## Macaca fascicularis HSP90AA1, Heat shock protein HSP 90-alpha [Q4R4P1]

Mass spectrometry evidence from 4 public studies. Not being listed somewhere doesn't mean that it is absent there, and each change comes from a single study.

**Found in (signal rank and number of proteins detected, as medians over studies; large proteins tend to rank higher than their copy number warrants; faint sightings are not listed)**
  cerebral cortex — no. 27 of 5300 (1 study)
  spinal cord — no. 29 of 5200 (1 study)
  sperm — no. 19 of 1500 (1 study)
  liver — no. 140 of 4300 (1 study)

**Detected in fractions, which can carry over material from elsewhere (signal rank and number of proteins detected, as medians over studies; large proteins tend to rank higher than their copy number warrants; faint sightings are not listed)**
  cerebral cortex, synaptosomes — no. 230 of 7900 (1 study)